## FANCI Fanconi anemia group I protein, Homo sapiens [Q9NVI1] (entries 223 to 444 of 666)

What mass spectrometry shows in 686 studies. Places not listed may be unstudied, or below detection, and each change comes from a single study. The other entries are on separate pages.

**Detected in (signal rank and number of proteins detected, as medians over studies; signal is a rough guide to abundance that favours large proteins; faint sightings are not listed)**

- AsPC-1 cells — no. 2500 of 6700 (1 study)
- NLF cells — no. 1800 of 3600 (1 study)
- OCI cells — no. 1600 of 2900 (1 study)
- MRC-5 cells — no. 1800 of 3500 (1 study)
- renal proximal tubular epithelial cells (Homo sapiens with BK polyomavirus) — no. 2700 of 7500 (1 study)
- LNCaP cells — no. 2400 of 6300 (4 studies, 2100 to 4100)
- RD cells — no. 2700 of 7700 (2 studies, 2400 to 3000)
- Caco-2 cells (Homo sapiens with Severe acute respiratory syndrome coronavirus 2) — no. 2200 of 5200 (3 studies, 1400 to 2400)
- Ewing sarcoma cells — no. 2700 of 7300 (1 study)
- HEK293T cells (Homo sapiens with Severe acute respiratory syndrome coronavirus 2) — no. 2300 of 5200 (1 study)
- MOLM-13 cells — no. 2400 of 5800 (3 studies, 2200 to 2600)
- induced regulatory T cells — no. 1900 of 3500 (1 study)
- osteoblasts — no. 2700 of 7100 (1 study)
- bone marrow mesenchymal stem cells — no. 2700 of 7100 (1 study)
- Patu-T cells — no. 1700 of 2800 (1 study)
- C1R cells — no. 1500 of 2200 (1 study)
- WaGa cells (Homo sapiens with Merkel cell polyomavirus) — no. 2100 of 4200 (1 study)
- Huh1 cells — no. 2400 of 5900 (2 studies, 590 to 4300)
- PeTa cells — no. 1900 of 3700 (1 study)
- iPSC-derived neurons — no. 2800 of 7400 (4 studies, 750 to 5300)
- MelJuSo cells — no. 2600 of 6700 (1 study)
- SK-MEL-239 cells — no. 2200 of 4700 (1 study)
- H460 cells — no. 2600 of 6500 (1 study)
- SW620 cells — no. 2700 of 6700 (4 studies, 1900 to 3900)
- fibroblasts (Homo sapiens with Murine respirovirus) — no. 2800 of 7300 (1 study)
- iPSC-derived neuronal cells — no. 2900 of 7600 (1 study)
- MCF7 and T47D cells — no. 2800 of 7400 (1 study)
- DKFZ-BT66 cells — no. 2500 of 5700 (1 study)
- trophectoderm-like cells — no. 3100 of 8600 (1 study)
- prostate cancer cells — no. 3100 of 8400 (2 studies, 2700 to 3400)
- renal proximal tubular epithelial cells — no. 2900 of 7500 (1 study)
- HepG2 cells — no. 3000 of 7700 (8 studies, middle half 2300 to 4700)
- mammary epithelial and breast cancer cell lines — no. 2200 of 4300 (1 study)
- MDA-MB-468 cells — no. 2800 of 6700 (3 studies, 1200 to 3300)
- KM12SM cells — no. 2800 of 6700 (1 study)
- A2780 cells — no. 3000 of 7300 (3 studies, 1400 to 3000)
- enteroids — no. 2800 of 6300 (1 study)
- ERα-CALUX cells — no. 2400 of 4700 (1 study)
- tumor pericytes — no. 2600 of 5600 (1 study)
- foreskin fibroblasts — no. 3000 of 7200 (1 study)
- DKFZ-BT40 cells — no. 2700 of 5600 (1 study)
- U251 cells — no. 2900 of 6600 (2 studies, 2300 to 3500)
- trophoblast stem cells — no. 2600 of 5200 (2 studies, 2300 to 2800)
- SW480 cells — no. 3000 of 6900 (7 studies, 1500 to 3600)
- Hep3B2.1-7 cells — no. 2900 of 6600 (1 study)
- iPSC-derived cardiomyocyte differentiation culture — no. 2300 of 4400 (1 study)
- EA.hy926 cells — no. 3200 of 7900 (2 studies, 3000 to 3300)
- HMC3 cells — no. 3200 of 8100 (2 studies, 1300 to 5100)
- pancreatic duct-like organoids — no. 2500 of 5000 (2 studies, 1300 to 3800)
- LP-1 cells — no. 3200 of 8100 (1 study)
- OV81.2 cells — no. 3100 of 7200 (1 study)
- HFFF-TERT fibroblasts (Homo sapiens with Vaccinia virus) — no. 3100 of 6900 (2 studies, 2700 to 3400)
- BT-549 cells — no. 3100 of 7000 (3 studies, 1900 to 3200)
- PC-3 cells — no. 3000 of 6400 (7 studies, 1900 to 4900)
- NCI-H2030 cells — no. 2800 of 5600 (2 studies, 2400 to 3300)
- dermal microvascular endothelial cells — no. 3100 of 6700 (2 studies, 2900 to 3300)
- NCI-H660 cells — no. 3700 of 9500 (1 study)
- HSMM-C3 cells — no. 2400 of 4100 (1 study)
- U-87 MG cells — no. 3400 of 7900 (2 studies, 2700 to 4200)
- T47D cells — no. 2900 of 5600 (5 studies, 730 to 3300)
- HCT-15 cells — no. 2800 of 5400 (1 study)
- OVCAR-8 cells — no. 3100 of 6300 (2 studies, 2400 to 3800)
- OMM2.3 cells — no. 2200 of 3300 (1 study)
- HFFF-TERT fibroblasts — no. 3200 of 6900 (2 studies, 3000 to 3500)
- CD34+ hematopoietic stem/progenitor cells — no. 3300 of 7000 (1 study)
- VCaP cells — no. 3100 of 6300 (2 studies, 2700 to 3500)
- RPTEC/TERT1 cells — no. 2500 of 4000 (1 study)
- mobilized peripheral blood CD34+ cells — no. 3600 of 8300 (1 study)
- N/TERT keratinocytes — no. 2700 of 4700 (1 study)
- SNU-423 cells — no. 3200 of 6600 (1 study)
- DU145 cells — no. 3100 of 6000 (1 study)
- neural progenitor cells — no. 3400 of 7300 (3 studies, 2300 to 3800)
- LS174T cells — no. 2700 of 4700 (2 studies, 2200 to 3300)
- H4 cells — no. 2900 of 5100 (1 study)
- lentoid bodies — no. 3700 of 8700 (1 study)
- Capan-2 cells — no. 2800 of 4900 (1 study)
- SCC61 cells — no. 2300 of 3300 (1 study)
- induced neurons — no. 3600 of 8100 (2 studies, 2500 to 4800)
- PANC-1 cells — no. 3400 of 7200 (4 studies, 1900 to 3900)
- OMM2.5 cells — no. 2300 of 3400 (1 study)
- iPSC-derived neural cells — no. 3700 of 8300 (1 study)
- KM12C cells — no. 3400 of 6800 (1 study)
- AC16 cells — no. 3300 of 6500 (2 studies, 2900 to 3600)
- SW1463 cells — no. 3800 of 8600 (1 study)
- 143B cells — no. 2800 of 4500 (1 study)
- colon organoids — no. 3000 of 5400 (2 studies, 1300 to 4800)
- OPM-2 cells — no. 3700 of 8100 (1 study)
- peripheral blood AML blasts — no. 3100 of 5500 (1 study)
- umbilical vein endothelial cells — no. 3200 of 6000 (2 studies, 2100 to 4400)
- naive pluripotent stem cells — no. 2700 of 4300 (1 study)
- A-498 cells — no. 3600 of 7400 (1 study)
- IGROV1 cells — no. 3000 of 5200 (1 study)
- H1299 cells — no. 3700 of 7500 (2 studies, 3100 to 4300)
- iPSC-derived macrophages — no. 4100 of 9100 (1 study)
- HPAF-II cells — no. 3000 of 4900 (1 study)
- melanoma — no. 3700 of 7400 (2 studies, 3100 to 4400)
- urothelial cells (Homo sapiens with BK polyomavirus) — no. 3800 of 7500 (1 study)
- A375R cells — no. 3300 of 5600 (1 study)
- fibroblasts — no. 3700 of 7300 (3 studies, 2900 to 4300)
- A549-ACE2 cells (Homo sapiens with Severe acute respiratory syndrome-related coronavirus) — no. 3300 of 5700 (1 study)
- ES-2 cells — no. 3100 of 4800 (1 study)
- CD34+ bone marrow cells — no. 2800 of 4100 (1 study)
- urothelial cells — no. 3800 of 7500 (1 study)
- fibroblasts (Homo sapiens with Human betaherpesvirus 5) — no. 3700 of 6900 (1 study)
- peripheral blood leukemia cells — no. 3400 of 5600 (3 studies, 3300 to 3400)
- HFFF-TERT fibroblasts (Homo sapiens with Human betaherpesvirus 5) — no. 3800 of 7000 (2 studies, 3400 to 4200)
- HPNE cells — no. 3200 of 4900 (1 study)
- DAOY cells — no. 3800 of 7000 (1 study)
- hTERT RPE-1 cells — no. 4000 of 7800 (2 studies, 3200 to 4800)
- PEO1 cells — no. 3700 of 6300 (1 study)
- THP-1 macrophages — no. 3800 of 6300 (2 studies, 3500 to 4200)
- HEL cells — no. 3600 of 5500 (1 study)
- iPSC-derived astrocytes (Homo sapiens with JC polyomavirus) — no. 4200 of 7600 (1 study)
- cerebral organoids — no. 3800 of 6100 (4 studies, 1800 to 4500)
- soleus muscle — no. 3700 of 5800 (1 study)
- THP-1 macrophages (Homo sapiens with Vaccinia virus) — no. 4200 of 7200 (1 study)
- liver sinusoidal endothelial cells — no. 4100 of 6800 (1 study)
- leukemic stem/progenitor cells — no. 4400 of 7800 (1 study)
- iPSC-derived cardiomyocytes — no. 4000 of 6500 (3 studies, 1900 to 4500)
- PSN1 cells — no. 4700 of 8900 (1 study)
- NCI-H292 cells — no. 3900 of 6000 (1 study)
- pluripotent stem cells — no. 3800 of 5600 (1 study)
- BJ-5ta cells — no. 4100 of 6400 (1 study)
- MD55A3 cells — no. 4500 of 7700 (1 study)
- head and neck squamous cell carcinoma tumor — no. 5000 of 9200 (1 study)
- iPSC-derived microglia — no. 4200 of 6500 (1 study)
- MCF10A cells — no. 4500 of 7400 (3 studies, 1200 to 5300)
- MDA-MB-231 cells — no. 4400 of 6800 (8 studies, middle half 3500 to 5100)
- differentiated neural progenitor cells — no. 4100 of 5900 (1 study)
- H441 cells — no. 4700 of 7700 (2 studies, 4300 to 5100)
- EBC-1 cells — no. 4600 of 7100 (1 study)
- ovarian tumor — no. 4800 of 7300 (1 study)
- mesenchymal stem cells — no. 4900 of 7500 (1 study)
- medulloblastoma — no. 4800 of 7200 (1 study)
- ARPE-19 cells — no. 5200 of 8300 (1 study)
- mammary xenograft tumor (Homo sapiens with Mus musculus) — no. 5600 of 8100 (1 study)

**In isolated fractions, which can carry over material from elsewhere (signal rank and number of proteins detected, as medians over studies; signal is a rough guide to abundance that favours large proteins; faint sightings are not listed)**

- HEK293 cells, polysome fractions 9-10 — no. 160 of 2900 (1 study)
- SHEP21N cells, membranes — no. 230 of 3200 (1 study)
- Huh7 cells, cytoplasm — no. 480 of 5700 (1 study)
- HEK293T cells, REEP5-positive ER membrane vesicles — no. 480 of 3700 (1 study)
- HEK293 cells, chromatin — no. 550 of 4500 (1 study)
- SiHa cells, cytoplasm — no. 390 of 2200 (1 study)
- HEK293 cells, soluble fraction — no. 560 of 4300 (1 study)
- ARH-77 cells, cell surface — no. 430 of 2500 (1 study)
- HEK293 cells, polysome fractions 11-20 — no. 460 of 2300 (1 study)
- K562 cells, NP-40-soluble fraction — no. 720 of 5400 (1 study)
- PNT2 cells, membranes — no. 570 of 3000 (1 study)
- KBM-7 cells, chromatin — no. 610 of 3200 (1 study)
- fibroblasts, nucleus — no. 900 of 6600 (1 study)
- fibroblasts, nucleus (Homo sapiens with Murine respirovirus) — no. 920 of 6600 (1 study)
- PANC-1 cells, cell surface — no. 430 of 1400 (1 study)
- BEL-1 cells, cell surface — no. 570 of 2300 (1 study)
- HEK293T cells, FUS droplets — no. 580 of 2400 (1 study)
- RPMI 8226 cells, cell surface — no. 720 of 3400 (1 study)
- U2OS cells, mitochondria — no. 580 of 2100 (1 study)
- HEK293 cells, cytosol — no. 780 of 3500 (1 study)
- Huh7 cells, nucleus — no. 870 of 4200 (1 study)
- HAP1 cells, nucleus — no. 680 of 2400 (1 study)
- HCT116 cells, nucleus — no. 870 of 3500 (2 studies, 640 to 1100)
- foreskin fibroblasts, cytoplasm — no. 1300 of 5900 (1 study)
- HEK293T cells, microsomes — no. 1400 of 6400 (1 study)
- HEK293F cells, nucleus — no. 1300 of 5100 (1 study)
- naive pluripotent stem cells, chromatin — no. 1600 of 5600 (1 study)
- glioblastoma cells, mitochondria-associated membranes — no. 1900 of 7500 (1 study)

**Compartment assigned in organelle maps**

- nucleus — U2OS cells, NCI-H2009 cells, Flp-In 293 cells, CFBE41o- cells

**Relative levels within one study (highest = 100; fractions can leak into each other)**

- MCF7 cells 100, HCC70 cells 97, LCC2 cells 81, HCC1954 cells 69, down to HCC1937 cells 45
- MCF7 cells 100, CAL-51 cells 98, BT-20 cells 74, HCC38 cells 65, down to HCC1419 cells 35
- MDA-MB-453 cells 100, HCC1599 cells 100, HCC2157 cells 77, BT-549 cells 70, down to MDA-MB-231 cells 39
- embryoid bodies 100, induced pluripotent stem cells 92, foreskin fibroblasts 28
- RKO cells 100, induced pluripotent stem cells 80, HT-29 cells 45
- embryonic stem cells 100, embryoid bodies 85, foreskin fibroblasts 42
- embryonic stem cells 100, embryoid bodies 75, foreskin fibroblasts 43
- BEL-1 cells cell surface 100, KOPN-8 cells cell surface 78, SEM cells cell surface 57, REH cells cell surface 51, down to SUP-B15 cells cell surface 11
- THP-1 cells 100, ML-2 cells 84, SKM-1 cells 76, HL-60 cells 66, down to MOLM-13 cells 21
- SH-4 cells 100, SK-MEL-3 cells 98, SK-MEL-1 cells 87, RPMI-7951 cells 76, down to A375 cells 24
- SU.86.86 cells 100, COR-L24 cells 89, KYSE-270 cells 81, TT cells 28
- PNT2 cells membranes 100, SK-BR-3 cells membranes 64
- induced pluripotent stem cells 100, HUVEC 7, iPSC-derived endothelial cells 2
- Jurkat cells 100, HEK293T cells 99, SK-N-AS cells 54, CAL-33 cells 41
- HEK293T cells 100, HCT116 cells 68, U2OS cells 67, RPE1 cells 41
- HuH-6 cells 100, Huh7 cells 82, PH5CH hepatocytes 76, HuH-1 cells 75, down to HepG2 cells 18
- LPS141 cells 100, SK-MEL-2 cells 98, Jurkat cells 95, NCI-H2030 cells 79, down to NCI-H1975 cells 42
- Panc 10.05 cells 100, HPAC cells 99, PANC-1 cells 72, SW1990 cells 58, down to MIA PaCa-2 cells 43
- Jurkat cells 100, K562 cells 85, HEK293 cells 75, A549 cells 73, down to LNCaP cells 2
- Huh-6 cells 100, Huh7 cells 82, PH5CH cells 76, HuH-1 cells 76, down to HepG2 cells 18
- fractions of HEK293T cells: REEP5-positive ER membrane vesicles 100, whole 34, microsomes 26

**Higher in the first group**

- 22Rv1 prostate cancer cells vs benign RWPE-1 cells, both in MEM [human 22Rv1 prostate cancer cells vs human RWPE-1 benign prostate epithelial cells]: 3.5-fold (n=3)
- EBV infection (2 days) vs uninfected [primary B cells isolated from human peripheral blood and cultured]: 1.3-fold (n=3)
- EBV infection (4 days) vs uninfected [primary B cells isolated from human peripheral blood and cultured]: 8.7-fold (n=3)
- EBV infection (7 days) vs uninfected [primary B cells isolated from human peripheral blood and cultured]: 6.7-fold (n=3)
- EBV infection (14 days) vs uninfected [primary B cells isolated from human peripheral blood and cultured]: 5.4-fold (n=3)
- EBV infection (28 days) vs uninfected [primary B cells isolated from human peripheral blood and cultured]: 4.5-fold (n=3)
- heat shock vs control [crude chromatin fraction of human HEK293 cells]: 2.9-fold (n=3)
- heat shock followed by recovery vs control [crude chromatin fraction of human HEK293 cells]: 2.6-fold (n=3)
- HCMV infection (72 h) vs mock, in ZAP knockout cells [human HFF-1 foreskin fibroblasts]: quantified only in KO HCMV 72h (n=4)
- MG132 (from 2 h after infection) vs no MG132, in vaccinia virus infection at 12 h [human HFFF-TERT fibroblasts]: 1.6-fold (n=3)
- NCGC-6782 (1 µM, 24 h) vs DMSO [human HT-1080 cells]: 1.5-fold (n=4)
- 10 h (G2) vs 0 h after release from palbociclib arrest [human hTERT-RPE-1 cells synchronised with palbociclib]: 1.7-fold (n=2)
- 15 h (M/early G1) vs 0 h after release from palbociclib arrest [human hTERT-RPE-1 cells synchronised with palbociclib]: 2-fold (n=2)
- iPSC 201B7 vs parental dermal fibroblasts [human induced pluripotent stem cells 201B7 vs human dermal fibroblasts HDF1388 in culture]: 13-fold (n=3)
- passage 0 vs day 17 of differentiation [human induced pluripotent stem cells differentiated into keratinocytes in culture]: 1.5-fold (n=5)
- pitavastatin plus GGPP vs pitavastatin alone, in BRAF-inhibitor resistant cells [human K029A melanoma cells]: 1.3-fold (n=3)
- LNCaP prostate cancer cells vs benign RWPE-1 cells, both in MEM [human LNCaP prostate cancer cells vs human RWPE-1 benign prostate epithelial cells]: 1.6-fold (n=3)
- squamous cell carcinoma vs adenocarcinoma [early-stage non-small cell lung cancer tumours]: 1.6-fold (n=32)
- large cell carcinoma vs adenocarcinoma [early-stage non-small cell lung cancer tumours]: 1.6-fold (n=22)
- large cell neuroendocrine carcinoma vs adenocarcinoma [early-stage non-small cell lung cancer tumours]: 2.2-fold (n=10)
- long-term estrogen-deprived (LTED) vs parental, both serum-starved and unstimulated [human MCF7 breast cancer cells]: 1.7-fold (n=3)
- long-term estrogen-deprived (LTED) cells in their own estrogen-free medium vs parental cells in normal medium [human MCF7 breast cancer cells]: 1.5-fold (n=3)
- long-term estrogen deprivation vs parental regular medium [human MCF7 breast cancer cells]: 1.6-fold (n=3)
- 500 nM brequinar (7 days) vs DMSO [human PaTu-8902 pancreatic cancer cells]: 1.6-fold (n=3)
- 48 h after enzymatic dissociation vs undissociated monolayer [human induced pluripotent stem cell-derived retinal pigment epithelium monolayers]: 2.5-fold (n=3)
- retinoic acid (7 days) vs vehicle [human SH-SY5Y neuroblastoma cells]: 3.5-fold (n=3)
- oxaliplatin vs untreated, both with OGT knockdown [human SW620 colorectal cancer cells]: 4.7-fold (n=3)
- type B3 thymoma vs type A thymoma [human thymus tissue]: quantified only in thymoma B3 (n=5)
- 10 µM ALGERNON (72 h) vs untreated [human U251 glioblastoma cells]: 1.8-fold (n=3)
- DYRK1A knockdown (doxycycline 72 h) vs same cells without doxycycline [human U251 glioblastoma cells carrying doxycycline-inducible shRNA]: 1.7-fold (n=3)
- DYRK1A shRNA vs scramble control, both with doxycycline for 72 h [human U251 glioblastoma cells carrying doxycycline-inducible shRNA]: 1.6-fold (n=3)
- CPSF6 knockdown vs non-silencing control, both at 32 °C [human U-2 OS osteosarcoma cells]: 1.8-fold (n=4)
- EL133 vs Bardoxolone [human U2OS cells]: 1.5-fold (n=4)

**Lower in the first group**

- 6 Gy irradiation (48 h) vs untreated, in PBRM1 knockout cells [human 1BR3-hTERT immortalized fibroblasts]: 4.3-fold (n=2)
- auranofin vs untreated control [human A375 melanoma cells]: 1.9-fold (n=3)
- vemurafenib (24 h) vs untreated [human A375 melanoma cells]: 1.7-fold (n=3)